**ORC ubiquitin ligase 1 (Obi1) in Mus musculus**

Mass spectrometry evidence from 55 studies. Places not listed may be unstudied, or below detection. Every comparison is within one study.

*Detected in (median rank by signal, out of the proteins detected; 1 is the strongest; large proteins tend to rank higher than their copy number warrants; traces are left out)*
somites; no. 2000 of 7500 (1 study)
anterior presomitic mesoderm; no. 2000 of 7500 (1 study)
posterior presomitic mesoderm; no. 2100 of 7400 (1 study)
blood progenitor cells; no. 2500 of 8300 (1 study)
lymph node T cells; no. 3100 of 7000 (1 study)
head; no. 2800 of 5800 (1 study)
Th17 cells; no. 3100 of 6000 (1 study)
activated CD4+ T cells; no. 2600 of 4400 (1 study)
embryo head; no. 3600 of 7400 (1 study)
Th2 cells; no. 3600 of 7200 (2 studies, 3100 to 4000)
CD8+ T cells; no. 3600 of 7100 (5 studies, 3000 to 4700)
brain; no. 4200 of 9400 (3 studies, 3700 to 6500)
striatum; no. 3900 of 7800 (3 studies, 2500 to 4200)
cytotoxic T cells; no. 3700 of 6700 (4 studies, 3400 to 4100)
Ba/F3 cells; no. 3200 of 4900 (1 study)
spinal cord stem cell cultures; no. 4100 of 7700 (1 study)
embryo; no. 3500 of 5400 (2 studies, 3400 to 3700)
B cells; no. 4200 of 7500 (1 study)
embryonic stem cells; no. 4200 of 6700 (2 studies, 3300 to 5000)
cortical neurons; no. 4900 of 8600 (1 study)
ML-1 cells; no. 4500 of 7000 (1 study)
embryonic fibroblasts; no. 4400 of 6500 (5 studies, 3600 to 6200)
ovary; no. 4900 of 7900 (1 study)
T cells; no. 4800 of 7400 (1 study)
spermatogonia; no. 4700 of 7300 (1 study)
spermatocytes; no. 4800 of 7000 (1 study)

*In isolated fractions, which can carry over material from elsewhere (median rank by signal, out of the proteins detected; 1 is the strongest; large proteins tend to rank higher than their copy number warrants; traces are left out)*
bone marrow, cytoplasm; no. 1900 of 8000 (1 study)

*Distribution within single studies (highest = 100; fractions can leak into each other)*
hippocampus 100, striatum 100, septum 98, frontal cortex 89, down to cerebellum 50

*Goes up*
activated vs naive [primary B cells from mouse lymph nodes]: quantified only in Activated control (n=3)
LPS and IL-4 (24 h) vs naive [CD19+ B cells sorted from lymph nodes of adult C57BL/6 mice]: quantified only in LPS + IL-4 (n=3)
anti-CD40 (40 h) vs naive [B cells purified from lymph nodes of adult C57BL/6 mice]: quantified only in CD40 (n=3)
anti-CD40 + IL-4 (40 h) vs naive [B cells purified from lymph nodes of adult C57BL/6 mice]: quantified only in CD40 + IL-4 (n=3)
anti-IgM (40 h) vs naive [B cells purified from lymph nodes of adult C57BL/6 mice]: quantified only in IgM (n=3)
anti-IgM + anti-CD40 (40 h) vs naive [B cells purified from lymph nodes of adult C57BL/6 mice]: quantified only in IgM + CD40 (n=3); this study has 2 more such comparisons
CD3/CD28 stimulation for 48 h vs not stimulated, Foxk1 knockout [CD8+ T cells from wild-type mice]: 4.3-fold (n=4)
2i + LIF medium vs serum + LIF medium [46C mouse embryonic stem cells]: 2.1-fold (n=2)
Lsd1 knockout vs wild type [mouse CCE embryonic stem cells]: 1.6-fold (n=4)
120 h vs 0 h [mouse embryonic stem cell-derived gastruloids]: quantified only in 120 h (n=3)
wild-type Citrobacter rodentium infection vs uninfected [intestinal epithelial cells isolated from the colon of mice]: 1.5-fold (n=2)

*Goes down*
Myc knockout vs control [splenic follicular B cells from mice, sorted and activated in culture with anti-IgM and IL-4 for 24 h]: 1.7-fold (n=3)
rapamycin vs no rapamycin, both with anti-IgM + anti-CD40 + IL-4 [primary B cells from mouse lymph nodes, activated in culture]: 1.9-fold (n=3)
MYCi361 vs untreated, both activated [primary B cells from mouse lymph nodes]: 2.8-fold (n=3)
Compound 27 Elovl1 inhibitor (5 days) vs vehicle [cytoplasmic fraction of bone marrow cells from INR leukemic mice co-cultured with bone marrow endothelial cells]: 1.5-fold (n=3)
Compound 27 Elovl1 inhibitor (7 days) vs vehicle [membrane fraction of bone marrow cells from INR leukemic mice co-cultured with bone marrow endothelial cells]: 1.7-fold (n=3)
wild-type LSD1 rescue vs Lsd1 knockout [mouse CCE embryonic stem cells]: 1.5-fold (n=4)
Ctu1 knockout vs control, both with 50 nM rapamycin [mouse EPP2 pancreatic cancer cells with doxycycline-induced Cas9]: 1.6-fold (n=5)
Elp3 knockout vs control, both with 50 nM rapamycin [mouse EPP2 pancreatic cancer cells with doxycycline-induced Cas9]: 1.7-fold (n=5)
50 nM rapamycin (40 h) vs DMSO in Ctu1 knockout cells [mouse EPP2 pancreatic cancer cells with doxycycline-induced Cas9]: 1.7-fold (n=5)
50 nM rapamycin (40 h) vs DMSO in Elp3 knockout cells [mouse EPP2 pancreatic cancer cells with doxycycline-induced Cas9]: 1.7-fold (n=5)
IL-4 vs untreated [cultured primary mouse mast cells]: 2.6-fold (n=4)
IgE and IL-33 vs untreated [cultured primary mouse mast cells]: 2.5-fold (n=4)
IL-4 and IL-33 vs untreated [cultured primary mouse mast cells]: 2.8-fold (n=4)
IgE, IL-4 and IL-33 vs untreated [cultured primary mouse mast cells]: 3.4-fold (n=4)
early diplotene vs late pachytene spermatocytes [sorted male germ cells from mouse testis]: 1.7-fold (n=3)

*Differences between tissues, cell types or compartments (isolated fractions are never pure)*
cerebellum vs frontal cortex [Mus musculus]: 1.8-fold lower (n=8)
exosomes vs parental cell lysate [Mus musculus T-cell blasts]: quantified only in CD8 exosomes (n=3)

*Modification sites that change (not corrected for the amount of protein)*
S210 phosphorylation (Q8K2Y0): JAK2 V617F vs wild-type JAK2, both untreated [mouse Ba/F3 pro-B cells expressing JAK2]: 4.6-fold lower (n=4)
S210 phosphorylation (Q8K2Y0): Ybx1 shRNA knockdown vs non-targeting shRNA [mouse Ba/F3 pro-B cells expressing JAK2 V617F]: 1.8-fold lower (n=4)
S210 phosphorylation (Q8K2Y0): quizartinib (24 h) vs untreated [mouse Ba/F3 cells expressing FLT3-ITD with the insertion in the juxtamembrane domain]: 3-fold lower (n=4)
S210 phosphorylation (Q8K2Y0): day 3 vs day 1 after plating, wild-type Erk1 [mouse NIH3T3 cell clones stably expressing human Erk1]: 2.4-fold lower (n=3)
S210 phosphorylation (Q8K2Y0): Fgfr2 lacking exon 18 vs full-length Fgfr2 [mouse NMuMG mammary epithelial cells stably expressing the indicated construct]: quantified only in Fgfr2-dE18 (n=4)
S312 phosphorylation (Q8K2Y0): JAK2 V617F vs wild-type JAK2, both untreated [mouse Ba/F3 pro-B cells expressing JAK2]: 2-fold higher (n=4)
S312 phosphorylation (Q8K2Y0): EPO vs untreated, wild-type JAK2 [mouse Ba/F3 pro-B cells expressing JAK2]: 2.8-fold higher (n=4)
S312 phosphorylation (Q8K2Y0): quizartinib (24 h) vs untreated [mouse Ba/F3 cells expressing FLT3-ITD with the insertion in the juxtamembrane domain]: 2.1-fold lower (n=4)
S312 phosphorylation (Q8K2Y0): day 3 vs day 1 after plating, wild-type Erk1 [mouse NIH3T3 cell clones stably expressing human Erk1]: 2.4-fold lower (n=3)
S312 phosphorylation (Q8K2Y0): day 3 vs day 1 after plating, Erk1 R84H [mouse NIH3T3 cell clones stably expressing human Erk1]: 2.4-fold lower (n=3)
S522 phosphorylation (Q8K2Y0): HBSS starvation (1 h) vs fed DMEM, in ULK1-re-expressing cells [ULK1/ULK2 double knockout mouse embryonic fibroblasts]: 5.5-fold lower (n=5)
S566 phosphorylation (Q8K2Y0): norepinephrine (30 min) vs untreated [isolated pancreatic islets of mice]: 1.3-fold lower (n=3)
S715 phosphorylation (Q8K2Y0): TNF vs untreated, both insulin-stimulated [mouse 3T3-L1 adipocytes differentiated in culture]: 2.7-fold higher (n=4)
S715 phosphorylation (Q8K2Y0): TNF vs untreated, both unstimulated [mouse 3T3-L1 adipocytes differentiated in culture]: 3.2-fold higher (n=4)
S715 phosphorylation (Q8K2Y0): day 3 vs day 1 after plating, Erk1 R84H [mouse NIH3T3 cell clones stably expressing human Erk1]: 5.6-fold lower (n=3)
S715 phosphorylation (Q8K2Y0): BVD-523 vs no inhibitor, Erk1 R84S, day 3 [mouse NIH3T3 cell clones stably expressing human Erk1]: 2.7-fold lower (n=3)